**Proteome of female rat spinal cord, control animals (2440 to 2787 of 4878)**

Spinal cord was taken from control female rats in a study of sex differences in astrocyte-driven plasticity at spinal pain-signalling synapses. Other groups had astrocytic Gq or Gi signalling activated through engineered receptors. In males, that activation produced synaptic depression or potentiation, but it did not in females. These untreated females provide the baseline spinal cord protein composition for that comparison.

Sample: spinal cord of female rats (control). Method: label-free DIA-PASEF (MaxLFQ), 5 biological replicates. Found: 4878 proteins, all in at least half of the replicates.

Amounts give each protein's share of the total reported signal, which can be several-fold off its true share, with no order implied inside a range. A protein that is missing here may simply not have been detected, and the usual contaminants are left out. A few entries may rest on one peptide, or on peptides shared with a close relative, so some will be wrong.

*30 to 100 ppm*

| symbol | protein |
| --- | --- |
| Abhd17a/Abhd17b | Alpha/beta hydrolase domain-containing protein 17A |
| Acad11 | Acyl-CoA dehydrogenase family member 11 |
| Acox3 | Peroxisomal acyl-coenzyme A oxidase 3 |
| Acp2 | Lysosomal acid phosphatase |
| Adam17 | Disintegrin and metalloproteinase domain-containing protein 17 |
| Adcy5/Adcy6 | Adenylate cyclase type 5 |
| Adcy8 | Adenylate cyclase type 8 |
| Adgrg1 | Adhesion G-protein coupled receptor G1 |
| Agap2 | Arf-GAP with GTPase, ANK repeat and PH domain-containing protein 2 |
| Aktip | AKT-interacting protein |
| Aldh16a1 | Aldehyde dehydrogenase family 16 member A1 |
| Als2 | Alsin |
| Amz2 | Archaemetzincin-2 |
| Ankh | Mineralization regulator ANKH |
| Anxa1 | Annexin A1 |
| Arfip1 | Arfaptin-1 |
| Arg1 | Arginase-1 |
| Arvcf | Splicing regulator ARVCF |
| Ascc3 | Activating signal cointegrator 1 complex subunit 3 |
| Atrx | Transcriptional regulator ATRX |
| Bckdk | Branched-chain alpha-ketoacid dehydrogenase kinase |
| Bcr | Breakpoint cluster region protein |
| Bdh2 | Dehydrogenase/reductase SDR family member 6 |
| Brcc3 | Lys-63-specific deubiquitinase BRCC36 |
| Bscl2 | Seipin |
| Btbd8 | BTB/POZ domain-containing protein 8 |
| C1qa | Complement C1q subcomponent subunit A |
| C1qc | Complement C1q subcomponent subunit C |
| Camsap1 | Calmodulin-regulated spectrin-associated protein 1 |
| Casp3 | Caspase-3 |
| Castor1 | Cytosolic arginine sensor for mTORC1 subunit 1 |
| Ccs | Copper chaperone for superoxide dismutase |
| Cd2ap/Sh3kbp1 | CD2-associated protein |
| Cdk17/Cdk18 | Cyclin-dependent kinase 17 |
| Cdkn2aip | CDKN2A-interacting protein |
| Cds1 | Phosphatidate cytidylyltransferase 1 |
| Chgb | Secretogranin-1 |
| Chka | Choline kinase alpha |
| Chkb | Choline/ethanolamine kinase |
| Chrm2 | Muscarinic acetylcholine receptor M2 |
| Chtop | Chromatin target of PRMT1 protein |
| Clcn3 | H(+)/Cl(-) exchange transporter 3 |
| Cln8 | Protein CLN8 |
| Cnnm2 | Metal transporter CNNM2 |
| Cnr1 | Cannabinoid receptor 1 |
| Cntn4 | Contactin-4 |
| Cntnap5a/Cntnap5d | Contactin-associated protein like 5-1 |
| Coq3 | Ubiquinone biosynthesis O-methyltransferase, mitochondrial |
| Coq7 | NADPH-dependent 3-demethoxyubiquinone 3-hydroxylase, mitochondrial |
| Coq8a | Atypical kinase COQ8A, mitochondrial |
| Cps1 | Carbamoyl-phosphate synthase [ammonia], mitochondrial |
| Creld2 | Protein disulfide isomerase Creld2 |
| Csnk1g3 | Casein kinase I isoform gamma-3 |
| Ctbp2 | C-terminal-binding protein 2 |
| Custos | Protein CUSTOS |
| Cwc15 | Spliceosome-associated protein CWC15 homolog |
| Cyld | Ubiquitin carboxyl-terminal hydrolase CYLD |
| Cyp2d26/Cyp2d4 | Cytochrome P450 2D26 |
| Daglb | Diacylglycerol lipase-beta |
| Ddx25 | ATP-dependent RNA helicase DDX25 |
| Dennd5a | DENN domain-containing protein 5A |
| Dgkg | Diacylglycerol kinase gamma |
| Dhfr | Dihydrofolate reductase |
| Dhps | Deoxyhypusine synthase |
| Diaph1 | Protein diaphanous homolog 1 |
| Dipk1b | Divergent protein kinase domain 1B |
| Dnajc16 | DnaJ homolog subfamily C member 16 |
| Dut | Deoxyuridine 5'-triphosphate nucleotidohydrolase |
| Dyrk1a | Dual specificity tyrosine-phosphorylation-regulated kinase 1A |
| Ebag9 | Receptor-binding cancer antigen expressed on SiSo cells |
| Ebp | 3-beta-hydroxysteroid-Delta(8),Delta(7)-isomerase |
| Eepd1 | Endonuclease/exonuclease/phosphatase family domain-containing protein 1 |
| Ei24 | Etoposide-induced protein 2.4 homolog |
| Elp5 | Elongator complex protein 5 |
| Enpp2 | Autotaxin |
| Epb41l5 | Band 4.1-like protein 5 |
| Epha3/Epha5 | Ephrin type-A receptor 3 |
| Ephb1 | Ephrin type-B receptor 1 |
| Eps8 | Epidermal growth factor receptor kinase substrate 8 |
| Exosc10 | Exosome complex component 10 |
| Fads2 | Acyl-CoA 6-desaturase |
| Fam234b | Protein FAM234B |
| Fam3c | Protein FAM3C |
| Fbxl16 | F-box/LRR-repeat protein 16 |
| Fen1 | Flap endonuclease 1 |
| Fip1l1 | Pre-mRNA 3'-end-processing factor FIP1 |
| Fnbp1l | Formin-binding protein 1-like |
| Frk/Met/Src | Tyrosine-protein kinase FRK |
| Fut8 | Alpha-(1,6)-fucosyltransferase |
| Fxn | Frataxin, mitochondrial |
| Fxyd2 | Sodium/potassium-transporting ATPase subunit gamma |
| Galt | Galactose-1-phosphate uridylyltransferase |
| Gcc2 | GRIP and coiled-coil domain-containing protein 2 |
| Gfpt1 | Glutamine--fructose-6-phosphate aminotransferase [isomerizing] 1 |
| Gfra1 | GDNF family receptor alpha-1 |
| Gnal | Guanine nucleotide-binding protein G(olf) subunit alpha |
| Golga2 | Golgin subfamily A member 2 |
| Gosr1 | Golgi SNAP receptor complex member 1 |
| Gpat3 | Glycerol-3-phosphate acyltransferase 3 |
| Gpcpd1 | Glycerophosphocholine phosphodiesterase GPCPD1 |
| Gpnmb | Transmembrane glycoprotein NMB |
| Gpr107 | Protein GPR107 |
| Gpr17 | Uracil nucleotide/cysteinyl leukotriene receptor |
| Gria4 | Glutamate receptor 4 |
| Grid1 | Glutamate receptor ionotropic, delta-1 |
| Grid2 | Glutamate receptor ionotropic, delta-2 |
| Grm1 | Metabotropic glutamate receptor 1 |
| Grpel1 | GrpE protein homolog 1, mitochondrial |
| Gtf3c1 | General transcription factor 3C polypeptide 1 |
| Gusb | Beta-glucuronidase |
| Habp4 | Intracellular hyaluronan-binding protein 4 |
| Hace1 | E3 ubiquitin-protein ligase HACE1 |
| Hmbs | Porphobilinogen deaminase |
| Hsd17b7 | 3-keto-steroid reductase/17-beta-hydroxysteroid dehydrogenase 7 |
| Hspbp1 | Hsp70-binding protein 1 |
| Htatip2 | Protein HTATIP2 |
| Igbp1 | Immunoglobulin-binding protein 1 |
| Ighmbp2 | DNA-binding protein SMUBP-2 |
| Inpp5e | Phosphatidylinositol polyphosphate 5-phosphatase type IV |
| Inpp5j | Phosphatidylinositol 4,5-bisphosphate 5-phosphatase A |
| Isoc2 | Isochorismatase domain-containing protein 2 |
| Kcnd3 | A-type voltage-gated potassium channel KCND3 |
| Kcnj6 | G protein-activated inward rectifier potassium channel 2 |
| Kcnma1 | Calcium-activated potassium channel subunit alpha-1 |
| Kif1b | Kinesin-like protein KIF1B |
| Kifbp | KIF-binding protein |
| Krtcap2 | Dolichyl-diphosphooligosaccharide--protein glycosyltransferase subunit KCP2 |
| Lamtor1 | Ragulator complex protein LAMTOR1 |
| Larp7 | La-related protein 7 |
| Ldlr | Low-density lipoprotein receptor |
| Lgals3 | Galectin-3 |
| Lgals3bp | Galectin-3-binding protein |
| Limk1 | LIM domain kinase 1 |
| Lin7b | Protein lin-7 homolog B |
| Lmbrd1 | Lysosomal cobalamin transport escort protein LMBD1 |
| Lonp2 | Lon protease homolog 2, peroxisomal |
| Lrrc4/Lrrc4b | Leucine-rich repeat-containing protein 4 |
| Lrrc8c | Volume-regulated anion channel subunit LRRC8C |
| Lyar | Cell growth-regulating nucleolar protein |
| Lzic | Protein LZIC |
| Maea | E3 ubiquitin-protein transferase MAEA |
| Maip1 | m-AAA protease-interacting protein 1, mitochondrial |
| Mapk8 | Mitogen-activated protein kinase 8 |
| Mbnl1/Mbnl2 | Muscleblind-like protein 1 |
| Mdga2 | MAM domain-containing glycosylphosphatidylinositol anchor protein 2 |
| Mipep | Mitochondrial intermediate peptidase |
| Mprip | Myosin phosphatase Rho-interacting protein |
| Mrpl10 | Large ribosomal subunit protein uL10m |
| Mrpl16 | Large ribosomal subunit protein uL16m |
| Mrpl30 | Large ribosomal subunit protein uL30m |
| Mrpl38 | Large ribosomal subunit protein mL38 |
| Mrpl41 | Large ribosomal subunit protein mL41 |
| Mrpl46 | Large ribosomal subunit protein mL46 |
| Mrps10 | Small ribosomal subunit protein uS10m |
| Mrs2 | Magnesium transporter MRS2 homolog, mitochondrial |
| Msh2 | DNA mismatch repair protein Msh2 |
| Mylk2/Mylk3 | Myosin light chain kinase 2, skeletal/cardiac muscle |
| Myo1c | Unconventional myosin-Ic |
| Naa11 | N-alpha-acetyltransferase 11 |
| Naa35 | N-alpha-acetyltransferase 35, NatC auxiliary subunit |
| Ncbp1 | Nuclear cap-binding protein subunit 1 |
| Ncstn | Nicastrin |
| Ndufaf4 | NADH dehydrogenase [ubiquinone] 1 alpha subcomplex assembly factor 4 |
| Ndufaf5 | Arginine-hydroxylase NDUFAF5, mitochondrial |
| Ndufaf7 | Protein arginine methyltransferase NDUFAF7, mitochondrial |
| Necap2 | Adaptin ear-binding coat-associated protein 2 |
| Nenf | Neudesin |
| Neo1 | Neogenin |
| Nf2 | Merlin |
| Ngef | Ephexin-1 |
| Nid2 | Nidogen-2 |
| Nrdc | Nardilysin |
| Ntrk3 | NT-3 growth factor receptor |
| Nup155 | Nuclear pore complex protein Nup155 |
| Nup50 | Nuclear pore complex protein Nup50 |
| Nup54 | Nuclear pore complex protein Nup54 |
| P2rx7 | P2X purinoceptor 7 |
| P2ry12 | P2Y purinoceptor 12 |
| P33monox | Putative monooxygenase p33MONOX |
| Pcnp | PEST proteolytic signal-containing nuclear protein |
| Pcp4 | Calmodulin regulator protein PCP4 |
| Pcsk2 | Neuroendocrine convertase 2 |
| Pde12 | 2',5'-phosphodiesterase 12 |
| Pds5b | Sister chromatid cohesion protein PDS5 homolog B |
| Pfdn2 | Prefoldin subunit 2 |
| Pfkfb1/Pfkfb2/Pfkfb3/… | 6-phosphofructo-2-kinase/fructose-2,6-bisphosphatase 1 |
| Phactr1 | Phosphatase and actin regulator 1 |
| Phaf1 | Phagosome assembly factor 1 |
| Phf5a | PHD finger-like domain-containing protein 5A |
| Phlda3 | Pleckstrin homology-like domain family A member 3 |
| Pick1 | PRKCA-binding protein |
| Pik3r1 | Phosphatidylinositol 3-kinase regulatory subunit alpha |
| Pip4k2c | Phosphatidylinositol 5-phosphate 4-kinase type-2 gamma |
| Pip4p2 | Type 2 phosphatidylinositol 4,5-bisphosphate 4-phosphatase |
| Pisd | Phosphatidylserine decarboxylase proenzyme, mitochondrial |
| Pkn1 | Serine/threonine-protein kinase N1 |
| Plat | Tissue-type plasminogen activator |
| Plppr2 | Phospholipid phosphatase-related protein type 2 |
| Plppr4 | Phospholipid phosphatase-related protein type 4 |
| Plrg1 | Pleiotropic regulator 1 |
| Plxnb3 | Plexin-B3 |
| Polr2e | DNA-directed RNA polymerases I, II, and III subunit RPABC1 |
| Polr3c | DNA-directed RNA polymerase III subunit RPC3 |
| Ppig | Peptidyl-prolyl cis-trans isomerase G |
| Ppm1g | Protein phosphatase 1G |
| Ppp4c | Serine/threonine-protein phosphatase 4 catalytic subunit |
| Prickle1 | Prickle-like protein 1 |
| Prmt3 | Protein arginine N-methyltransferase 3 |
| Prps2 | Ribose-phosphate pyrophosphokinase 2 |
| Psen1/Psen2 | Presenilin-1 |
| Ptdss1 | Phosphatidylserine synthase 1 |
| Pten | Phosphatidylinositol 3,4,5-trisphosphate 3-phosphatase and dual-specificity protein phosphatase PTEN |
| Pter | N-acetyltaurine hydrolase |
| Ptgfrn | Prostaglandin F2 receptor negative regulator |
| Ptk2b | Protein-tyrosine kinase 2-beta |
| Ptp4a2 | Protein tyrosine phosphatase type IVA 2 |
| Ptpre | Receptor-type tyrosine-protein phosphatase epsilon |
| Rab19 | Ras-related protein Rab-19 |
| Rabep2 | Rab GTPase-binding effector protein 2 |
| Rad50 | DNA repair protein RAD50 |
| Raf1 | RAF proto-oncogene serine/threonine-protein kinase |
| Ralgapa1 | Ral GTPase-activating protein subunit alpha-1 |
| Ralgapb | Ral GTPase-activating protein subunit beta |
| Rapgef3 | Rap guanine nucleotide exchange factor 3 |
| Rbck1 | RanBP-type and C3HC4-type zinc finger-containing protein 1 |
| Rbl2 | Retinoblastoma-like protein 2 |
| Rcan2 | Calcipressin-2 |
| Rem2 | GTP-binding protein REM 2 |
| Retsat | All-trans-retinol 13,14-reductase |
| Rhot2 | Mitochondrial Rho GTPase 2 |
| Rps29 | Small ribosomal subunit protein uS14 |
| Rwdd1 | RWD domain-containing protein 1 |
| Sardh | Sarcosine dehydrogenase, mitochondrial |
| Scaf4 | SR-related and CTD-associated factor 4 |
| Scn3a | Sodium channel protein type 3 subunit alpha |
| Scyl1 | N-terminal kinase-like protein |
| Sec11c | Signal peptidase complex catalytic subunit SEC11C |
| Selenbp1 | Methanethiol oxidase |
| Selenos | Selenoprotein S |
| Sfr1 | Swi5-dependent recombination DNA repair protein 1 homolog |
| Sh3bp1 | SH3 domain-binding protein 1 |
| Sh3gl3 | Endophilin-A3 |
| Shc3 | SHC-transforming protein 3 |
| Slc12a9 | Solute carrier family 12 member 9 |
| Slc23a2 | Solute carrier family 23 member 2 |
| Slc29a1 | Equilibrative nucleoside transporter 1 |
| Slc35g2 | Solute carrier family 35 member G2 |
| Slc38a1 | Sodium-coupled neutral amino acid symporter 1 |
| Slc39a6 | Zinc transporter ZIP6 |
| Slc4a1 | Band 3 anion transport protein |
| Slc4a8 | Electroneutral sodium bicarbonate exchanger 1 |
| Slc9a9 | Sodium/hydrogen exchanger 9 |
| Smad2 | Mothers against decapentaplegic homolog 2 |
| Snap47 | Synaptosomal-associated protein 47 |
| Sorl1 | Sortilin-related receptor |
| Sparcl1 | SPARC-like protein 1 |
| Sptlc2 | Serine palmitoyltransferase 2 |
| Sqle | Squalene monooxygenase |
| Srr | Serine racemase |
| Ssrp1 | FACT complex subunit SSRP1 |
| Stambp | STAM-binding protein |
| Stmn4 | Stathmin-4 |
| Strbp | Spermatid perinuclear RNA-binding protein |
| Stx18 | Syntaxin-18 |
| Stx5 | Syntaxin-5 |
| Stx8 | Syntaxin-8 |
| Svip | Small VCP/p97-interacting protein |
| Svop | Synaptic vesicle 2-related protein |
| Taok2 | Serine/threonine-protein kinase TAO2 |
| Tbca | Tubulin-specific chaperone A |
| Tbcel | Tubulin-specific chaperone cofactor E-like protein |
| Tfam | Transcription factor A, mitochondrial |
| Tfip11 | Tuftelin-interacting protein 11 |
| Thnsl2 | Threonine synthase-like 2 |
| Thoc6 | THO complex subunit 6 homolog |
| Timm22 | Mitochondrial import inner membrane translocase subunit Tim22 |
| Timp2 | Metalloproteinase inhibitor 2 |
| Tmem245 | Transmembrane protein 245 |
| Tmub1 | Transmembrane and ubiquitin-like domain-containing protein 1 |
| Tnk2 | Activated CDC42 kinase 1 |
| Tpmt | Thiopurine S-methyltransferase |
| Trappc2b | Trafficking protein particle complex subunit 2B |
| Trim46 | Tripartite motif-containing protein 46 |
| Trim9 | E3 ubiquitin-protein ligase TRIM9 |
| Trmt10c | tRNA methyltransferase 10 homolog C |
| Trmu | Mitochondrial tRNA-specific 2-thiouridylase 1 |
| Trpm1 | Transient receptor potential cation channel subfamily M member 1 |
| Ttc3 | E3 ubiquitin-protein ligase TTC3 |
| Tub | Tubby protein homolog |
| Tubg1 | Tubulin gamma-1 chain |
| Txndc9 | Thioredoxin domain-containing protein 9 |
| U2af1l4 | Splicing factor U2AF 26 kDa subunit |
| Ufsp2 | Ufm1-specific protease 2 |
| Unc5b | Netrin receptor UNC5B |
| Urod | Uroporphyrinogen decarboxylase |
| Usp46 | Ubiquitin carboxyl-terminal hydrolase 46 |
| Usp48 | Ubiquitin carboxyl-terminal hydrolase 48 |
| Vcam1 | Vascular cell adhesion protein 1 |
| Vipas39 | Spermatogenesis-defective protein 39 homolog |
| Vkorc1l1 | Vitamin K epoxide reductase complex subunit 1-like protein 1 |
| Vps28 | Vacuolar protein sorting-associated protein 28 homolog |
| Wbp11 | WW domain-binding protein 11 |
| Wdr26 | WD repeat-containing protein 26 |
| Wdr5 | WD repeat-containing protein 5 |
| Wdr54 | WD repeat domain 54 |
| Xpnpep3 | Xaa-Pro aminopeptidase 3 |
| Yars2 | Tyrosine--tRNA ligase, mitochondrial |
| Zc3h15 | Zinc finger CCCH domain-containing protein 15 |

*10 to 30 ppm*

| gene | protein |
| --- | --- |
| Acbd6 | Acyl-CoA-binding domain-containing protein 6 |
| Apbb1 | Amyloid beta precursor protein binding family B member 1 |
| Cbln1/Cbln2 | Cerebellin-1 |
| Cd48 | CD48 antigen |
| Cfdp1 | Craniofacial development protein 1 |
| Clcn4 | H(+)/Cl(-) exchange transporter 4 |
| Cyp2d4 | Cytochrome P450 2D4 |
| Dars2 | Aspartate--tRNA ligase, mitochondrial |
| Ddx21 | Nucleolar RNA helicase 2 |
| Ehhadh | Peroxisomal bifunctional enzyme |
| Enpp1 | Ectonucleotide pyrophosphatase/phosphodiesterase family member 1 |
| Fgf13 | Fibroblast growth factor 13 |
| Glrx2 | Glutaredoxin-2, mitochondrial |
| Hdac4 | Histone deacetylase 4 |
| Ier3ip1 | Immediate early response 3-interacting protein 1 |
| Ift22 | Intraflagellar transport protein 22 homolog |
| Kcnab3 | Voltage-gated potassium channel subunit beta-3 |
| Khdrbs3 | KH domain-containing, RNA-binding, signal transduction-associated protein 3 |
| Lbr | Delta(14)-sterol reductase LBR |
| Lrrc7 | Leucine-rich repeat-containing protein 7 |
| Mapk12 | Mitogen-activated protein kinase 12 |
| Mapk8ip1 | C-Jun-amino-terminal kinase-interacting protein 1 |
| Mrpl40 | Large ribosomal subunit protein mL40 |
| Ngly1 | Peptide-N(4)-(N-acetyl-beta-glucosaminyl)asparagine amidase |
| Parva | Alpha-parvin |
| Pes1 | Pescadillo homolog |
| Ppil3 | Peptidyl-prolyl cis-trans isomerase-like 3 |
| Ppip5k1 | Inositol hexakisphosphate and diphosphoinositol-pentakisphosphate kinase 1 |
| Prkab2 | 5'-AMP-activated protein kinase subunit beta-2 |
| Rnf40 | E3 ubiquitin-protein ligase BRE1B |
| Saraf | Store-operated calcium entry-associated regulatory factor |
| Shank1 | SH3 and multiple ankyrin repeat domains protein 1 |
| Slc30a1 | Proton-coupled zinc antiporter SLC30A1 |
| Slc38a2 | Sodium-coupled neutral amino acid symporter 2 |
| Sts | Steryl-sulfatase |
| Txndc12 | Thioredoxin domain-containing protein 12 |
| Ubtf | Nucleolar transcription factor 1 |
| Unc5c | Netrin receptor UNC5C |
| Usp4 | Ubiquitin carboxyl-terminal hydrolase 4 |
| Zc3h14 | Zinc finger CCCH domain-containing protein 14 |